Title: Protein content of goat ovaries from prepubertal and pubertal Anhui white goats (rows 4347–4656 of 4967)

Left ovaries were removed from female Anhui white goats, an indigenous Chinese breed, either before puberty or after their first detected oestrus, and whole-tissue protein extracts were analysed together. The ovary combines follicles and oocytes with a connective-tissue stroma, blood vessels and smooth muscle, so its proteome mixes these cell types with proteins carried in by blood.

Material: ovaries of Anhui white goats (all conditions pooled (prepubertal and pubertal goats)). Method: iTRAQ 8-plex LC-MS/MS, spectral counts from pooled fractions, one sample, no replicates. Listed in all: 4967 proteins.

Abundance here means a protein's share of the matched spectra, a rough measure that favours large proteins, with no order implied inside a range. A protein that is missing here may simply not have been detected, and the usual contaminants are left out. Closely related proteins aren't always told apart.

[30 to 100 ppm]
  ABHD12 Lysophosphatidylserine lipase ABHD12
  ABRAXAS2 Abraxas 2, BRISC complex subunit
  ACBD5 Acyl-CoA-binding domain-containing protein 5
  AMDHD1 Probable imidazolonepropionase
  AR Androgen receptor
  ARHGAP12 Rho GTPase-activating protein 12
  ATG4B Cysteine protease
  BBX HMG box transcription factor BBX
  CHMP7 Charged multivesicular body protein 7
  CISD2 CDGSH iron-sulfur domain-containing protein 2
  CXorf38 Chromosome X open reading frame 38
  DNTTIP1 Deoxynucleotidyltransferase terminal-interacting protein 1
  ERCC2 General transcription and DNA repair factor IIH helicase subunit XPD
  FABP7 Fatty acid binding protein 7
  GOLGA1 Golgin subfamily A member 1
  HGH1 Protein HGH1 homolog
  IFI35 Interferon induced protein 35
  IGDCC4 Immunoglobulin superfamily DCC subclass member 4
  LOC108633295 ZZ-type domain-containing protein
  LOXL3 Lysyl oxidase homolog
  MAD2L1 Mitotic spindle assembly checkpoint protein MAD2A
  MCC MCC regulator of WNT signaling pathway
  MORC2 MORC family CW-type zinc finger 2
  MRPL3 Large ribosomal subunit protein uL3m
  MTFR1L Mitochondrial fission regulator
  NOSIP Nitric oxide synthase-interacting protein
  NSRP1 Nuclear speckle splicing regulatory protein 1
  OXSM 3-oxoacyl-[acyl-carrier-protein] synthase, mitochondrial
  PXK PX domain-containing protein kinase-like protein
  RALGAPA1 Ral GTPase activating protein catalytic subunit alpha 1
  RMDN1 Regulator of microtubule dynamics protein 1
  RPRD2 Regulation of nuclear pre-mRNA domain-containing protein 2
  SCARA3 Scavenger receptor class A member 3
  SPEN Msx2-interacting protein
  SUGP1 SURP and G-patch domain-containing protein 1
  TBRG4 FAST kinase domain-containing protein 4
  TNFAIP8 Tumor necrosis factor alpha-induced protein 8

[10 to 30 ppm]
  A0A452DLH1 MAP7 domain containing 3
  A0A452DPP0 Ig-like domain-containing protein
  A0A452EB11 Uncharacterized protein
  A0A452EEC6 Ubiquitin-like-conjugating enzyme ATG3
  A0A452EPD2 Mannose-binding protein C
  A0A452F1N4 cGMP-dependent protein kinase N-terminal coiled-coil domain-containing protein
  A0A452F5J3 AP complex subunit sigma
  A0A452FEE2 Ig-like domain-containing protein
  A0A452G3D8 Ig-like domain-containing protein
  A0A8C2N803 Rootletin-like coiled-coil domain-containing protein
  A0A8C2NUA6 Thioredoxin-related transmembrane protein 1
  A0A8C2NW72 Fibrillar collagen NC1 domain-containing protein
  A0A8C2P159 Uncharacterized protein
  A0A8C2P9Q4 Uncharacterized protein
  A0A8C2PHT1 cAMP-dependent protein kinase
  A0A8C2QTM0 PARP
  A0A8C2RCU6 Actinin alpha 4
  A0A8C2RCY4 Dymeclin
  A0A8C2RGL2 Zinc finger ZZ-type and EF-hand domain containing 1
  A0A8C2RJE7 Craniofacial development protein 1
  A0A8C2RMJ6 Caspase-1
  A0A8C2RN99 Coiled-coil domain-containing protein 86
  A0A8C2RNP9 GTP-binding nuclear protein Ran
  A0A8C2RQW2 Elastin
  A0A8C2S1Q9 Huntingtin
  A0A8C2S2N5 Serine aminopeptidase S33 domain-containing protein
  A0A8C2S4N0 F-actin-capping protein subunit beta
  A0A8C2SE99 procollagen-proline 4-dioxygenase
  A0A8C2SG57 DNA primase large subunit
  A0A8C2SJM9 Ubiquitin-protein ligase E3B
  A0A8C2SL08 Glycolipid transfer protein
  A0A8C2SLP6 Mitochondrial import receptor subunit TOM20 homolog
  A0A8C2Y3B8 Pseudouridine synthase RsuA/RluA-like domain-containing protein
  AAR2 Protein AAR2 homolog
  ABI3 ABI gene family member 3
  ACTBL2 Actin beta like 2
  ADAMTSL2 ADAMTS like 2
  ADGRA3 Adhesion G protein-coupled receptor A3
  ADPRM Manganese-dependent ADP-ribose/CDP-alcohol diphosphatase
  AMOT Angiomotin
  ANO1 Anoctamin
  APBB1 Amyloid beta protein binding family B member 1
  APLP2 Amyloid beta precursor like protein 2
  APOO MICOS complex subunit
  ARHGAP31 Rho GTPase activating protein 31
  ARHGAP5 Rho GTPase-activating protein 5
  ATP5MK ATP synthase membrane subunit k
  B4GALT4 Beta-1,4-galactosyltransferase
  BLOC1S4 Biosis of lysosomal organelles complex 1 subunit 4
  BTBD2 BTB domain containing 2
  C1QA Complement C1q subcomponent subunit A
  Cahi-DQA1 Major histocompatibility class II DQA1
  CCDC117 Coiled-coil domain containing 117
  CCDC51 Coiled-coil domain containing 51
  CD86 T-lymphocyte activation antigen CD86
  CD93 CD93 molecule
  CHMP6 Charged multivesicular body protein 6
  CIAO1 Probable cytosolic iron-sulfur protein assembly protein CIAO1
  CLIC5 Chloride intracellular channel protein
  CLPB Mitochondrial disaggregase
  CNOT3 CCR4-NOT transcription complex subunit 3
  COPS7B COP9 signalosome subunit 7B
  COQ3 Ubiquinone biosynthesis O-methyltransferase, mitochondrial
  COQ7 5-demethoxyubiquinone hydroxylase, mitochondrial
  CPSF4 Cleavage and polyadenylation specificity factor subunit 4
  CREG1 Cellular repressor of E1A stimulateds 1
  CRISP3 Cysteine-rich secretory protein 3
  CRLF3 Cytokine receptor-like factor 3
  CRYAB Alpha-crystallin B chain
  CTSV Cathepsin V
  CYP7B1 25/26-hydroxycholesterol 7alpha-hydroxylase
  DDRGK1 DDRGK domain containing 1
  DDX20 Probable ATP-dependent RNA helicase DDX20
  DDX4 RNA helicase
  DDX47 Probable ATP-dependent RNA helicase DDX47
  DENR Density-regulated protein
  DHRS3 Short-chain dehydrogenase/reductase 3
  DIABLO Diablo IAP-binding mitochondrial protein
  DIMT1 rRNA adenine N(6)-methyltransferase
  DMAC2L ATP synthase subunit s, mitochondrial
  DPY30 Protein dpy-30 homolog
  DSCC1 Sister chromatid cohesion protein DCC1
  DTX3 E3 ubiquitin-protein ligase
  DYNLRB1 Dynein light chain roadblock-type 1
  ECHDC3 Enoyl-CoA hydratase domain-containing protein 3, mitochondrial
  EIF2B2 Translation initiation factor eIF2B subunit beta
  EIF5A2 Eukaryotic translation initiation factor 5A
  ELF2 E74 like ETS transcription factor 2
  ELP5 Elongator complex protein 5
  EMC8 ER membrane protein complex subunit 8
  EPN2 Epsin 2
  ERGIC2 Endoplasmic reticulum-Golgi intermediate compartment protein
  EXOSC2 Exosome complex component RRP4
  FAM118B Protein FAM118B
  FRMD8 FERM domain-containing protein 8
  GCDH Glutaryl-CoA dehydrogenase, mitochondrial
  GEMIN6 Gem-associated protein 6
  GET1 Guided entry of tail-anchored proteins factor 1
  GET4 Guided entry of tail-anchored proteins factor 4
  GGA2 Nondiscriminating glutamyl-tRNA synthetase EARS2, mitochondrial
  GGPS1 Geranylgeranyl pyrophosphate synthase
  GGT5 Glutathione hydrolase 5 proenzyme
  GK5 Glycerol kinase 5
  GLB1L Galactosidase beta 1 like
  GMEB2 Glucocorticoid modulatory element binding protein 2
  GNAI1 Guanine nucleotide-binding protein G(i) subunit alpha-1
  GNG8 Guanine nucleotide-binding protein subunit gamma
  GSTZ1 maleylacetoacetate isomerase
  HAT1 Histone acetyltransferase type B catalytic subunit
  HCFC2 Host cell factor 2
  HDDC2 5'-deoxynucleotidase HDDC2
  HM13 Histocompatibility minor 13
  HOPX Homeodomain-only protein
  IGFBP6 Insulin-like growth factor-binding protein 6
  ING1 Inhibitor of growth protein
  INSL3 Insulin-like 3
  ITM2B Integral membrane protein 2
  JAM3 Junctional adhesion molecule C
  JMY Junction mediating and regulatory protein, p53 cofactor
  KBTBD11 Kelch repeat and BTB domain containing 11
  KDM5D Lysine-specific demethylase 5C
  KERA Keratocan
  KIAA1191 Putative monooxygenase p33MONOX
  KNTC1 Kinetochore associated 1
  KRI1 Protein KRI1 homolog
  LECT2 Leukocyte cell-derived chemotaxin-2
  LIMS1 LIM and senescent cell antigen-like-containing domain protein
  LIX1L Limb and CNS expressed 1 like
  LOC102168811 Arp2/3 complex 34 kDa subunit
  LOC102169935 Arylamine N-acetyltransferase 1
  LOC102173702 Glutathione S-transferase
  LOC102177855 tryptase
  LOC102187154 Complex III subunit 9
  LOC102190551 RRM domain-containing protein
  LOC102191021 C1q domain-containing protein
  LOC106503805 Factor VIII intron 22 protein
  LOC108633278 VLIG-type G domain-containing protein
  LOC108634461 DUF4939 domain-containing protein
  LOC108637636 Mitochondrial pyruvate carrier
  LPIN2 phosphatidate phosphatase
  LRRC8D Volume-regulated anion channel subunit LRRC8D
  MAGT1 Magnesium transporter 1
  MAN1C1 alpha-1,2-Mannosidase
  MAP28 MAP28 protein
  MAP3K4 Mitogen-activated protein kinase kinase kinase 4
  MAP4K2 Mitogen-activated protein kinase kinase kinase kinase
  MED27 Mediator of RNA polymerase II transcription subunit 27
  MIOS GATOR2 complex protein MIOS
  MLH1 DNA mismatch repair protein MLH1
  MRPL55 Mitochondrial ribosomal protein L55
  MTHFS 5-formyltetrahydrofolate cyclo-ligase
  MYDGF Myeloid derived growth factor
  MYO15A Unconventional myosin-XV
  NABP2 Nucleic acid binding protein 2
  NACC1 Nucleus accumbens associated 1
  NAT14 Probable N-acetyltransferase 14
  NCBP3 Nuclear cap-binding protein subunit 3
  NCK2 Cytoplasmic protein
  NDUFA11 NADH dehydrogenase [ubiquinone] 1 alpha subcomplex subunit 11
  NDUFB6 NADH dehydrogenase [ubiquinone] 1 beta subcomplex subunit 6
  NFATC4 Nuclear factor of activated T-cells, cytoplasmic 1
  NGDN Neuroguidin
  NKIRAS2 NF-kappa-B inhibitor-interacting Ras-like protein 2
  NOC2L NOC2 like nucleolar associated transcriptional repressor
  NT5DC1 5'-nucleotidase domain-containing protein 1
  NTRK3 Tyrosine-protein kinase receptor
  NUBP2 Cytosolic Fe-S cluster assembly factor NUBP2
  NXT2 Nuclear transport factor 2 like export factor 2
  OS9 Endoplasmic reticulum lectin
  PALS1 Protein PALS1
  PAM16 Mitochondria-associated granulocyte macrophage CSF-signaling molecule
  PCIF1 mRNA (2'-O-methyladenosine-N(6)-)-methyltransferase
  PCSK1N Proprotein convertase subtilisin/kexin type 1 inhibitor
  PDE6D Retinal rod rhodopsin-sensitive cGMP 3',5'-cyclic phosphodiesterase subunit delta
  PHF1 PHD finger protein 1
  PIGN GPI ethanolamine phosphate transferase 1
  PITPNM1 Phosphatidylinositol transfer protein membrane associated 1
  PLCL1 Phosphoinositide phospholipase C
  PLEK Pleckstrin
  POLR1C DNA-directed RNA polymerases I and III subunit RPAC1
  POLR2C DNA-directed RNA polymerase II subunit RPB3
  POLR3C DNA-directed RNA polymerase III subunit RPC3
  POMK Protein O-mannose kinase
  POMP Proteasome maturation protein
  PPIF Peptidyl-prolyl cis-trans isomerase
  PPL Periplakin
  PPP3CB Serine/threonine-protein phosphatase
  PRG4 Proteoglycan 4
  PRKAB2 5'-AMP-activated protein kinase subunit beta-1
  PRMT7 Protein arginine N-methyltransferase
  PRMT9 Protein arginine N-methyltransferase 9
  PTPN2 Tyrosine-protein phosphatase non-receptor type
  PTPRK Receptor-type tyrosine-protein phosphatase kappa
  PUM2 Pumilio RNA binding family member 2
  PVR PVR cell adhesion molecule
  R3HCC1 R3H domain and coiled-coil containing 1
  RAB13 Ras-related protein Rab-13
  RAB23 Ras-related protein Rab-23
  RAB24 Ras-related protein Rab-24
  RABGGTB Geranylgeranyl transferase type-2 subunit beta
  RANGRF RAN guanine nucleotide release factor
  RAP2C Ras-related protein Rap-2
  RBL2 Retinoblastoma-like protein 2
  RBPMS2 RNA binding protein, mRNA processing factor 2
  RBX1 E3 ubiquitin-protein ligase RBX1
  RERE Arginine-glutamic acid dipeptide repeats protein
  RFTN2 Raftlin family member 2
  RGN Regucalcin
  RMDN3 Regulator of microtubule dynamics protein 3
  RMND1 Required for meiotic nuclear division 1 homolog
  RPE Ribulose-phosphate 3-epimerase
  RPL22 Large ribosomal subunit protein eL22
  RPL29 60S ribosomal protein L29
  RTN3 Reticulon
  S100A2 Protein S100
  SASH1 SAM and SH3 domain-containing protein 1
  SCAMP4 Secretory carrier-associated membrane protein
  SDF4 45 kDa calcium-binding protein
  SEPSECS O-phosphoseryl-tRNA(Sec) selenium transferase
  SERPINA10 Serpin family A member 10
  SERPINB8 Serpin B8
  SFSWAP Splicing factor, suppressor of white-apricot homolog
  SFT2D3 Vesicle transport protein
  SGCG Gamma-sarcoglycan
  SIN3B Paired amphipathic helix protein Sin3b
  SIPA1L1 Signal induced proliferation associated 1 like 1
  SNX30 Sorting nexin-30
  SPINDOC Spindlin interactor and repressor of chromatin binding
  SPP2 Secreted phosphoprotein 24
  SRPK2 SRSF protein kinase 2
  STX6 Syntaxin 6
  SUFU Suppressor of fused homolog
  SUMF1 Formylglycine-generating enzyme
  SYN2 Synapsin-2
  SYVN1 E3 ubiquitin-protein ligase synoviolin
  TBPL2 TATA-box binding protein like 2
  TFCP2 Transcription factor CP2
  TGFBR2 Serine/threonine-protein kinase receptor
  TGFBRAP1 Transforming growth factor beta receptor associated protein 1
  TMCO4 Transmembrane and coiled-coil domains 4
  TMEM163 Transmembrane protein 163
  TMEM176B Transmembrane protein 176B
  TOR1A Torsin
  TPRKB EKC/KEOPS complex subunit TPRKB
  TRAPPC13 Trafficking protein particle complex subunit 13
  TRMT112 Multifunctional methyltransferase subunit TRM112-like protein
  TRMT6 tRNA (adenine(58)-N(1))-methyltransferase non-catalytic subunit TRM6
  TSEN54 tRNA splicing endonuclease subunit 54
  TSPAN9 Tetraspanin-9
  TSPYL4 TSPY like 4
  TTL Tubulin--tyrosine ligase
  TTYH3 Protein tweety homolog
  TWSG1 Twisted gastrulation BMP signaling modulator 1
  TXNL4A Thioredoxin-like protein
  UBE2A E2 ubiquitin-conjugating enzyme
  UBE2G2 Ubiquitin-conjugating enzyme E2 G2
  UBE2J1 Ubiquitin-conjugating enzyme E2 J1
  UBL7 Ubiquitin-like protein 7
  UCK1 Uridine-cytidine kinase
  UQCC2 Mitochondrial nucleoid factor 1
  USF2 Upstream stimulatory factor 2
  UTP14A UTP14A small subunit processome component
  UTP20 UTP20 small subunit processome component
  VIPAS39 Spermatogenesis-defective protein 39 homolog
  VPS37C VPS37C subunit of ESCRT-I
  WDR12 Ribosome biogenesis protein WDR12
  WDR19 WD repeat-containing protein 19
  WDR70 WD repeat-containing protein 70
  WFS1 Wolframin
  YIPF3 Protein YIPF3
  YIPF4 Protein YIPF
  ZBTB4 Zinc finger and BTB domain-containing protein 4
  ZC3HC1 Zinc finger C3HC-type containing 1